# NCU00475, 40S ribosomal protein S18 in Neurospora crassa

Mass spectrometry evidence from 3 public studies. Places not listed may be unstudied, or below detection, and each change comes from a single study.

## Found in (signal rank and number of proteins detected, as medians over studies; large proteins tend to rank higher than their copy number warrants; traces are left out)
- cultured cells | #130 of 3200 (2 studies, 83 to 180)
- mycelium | #330 of 3600 (1 study)
- conidia | #450 of 3600 (1 study)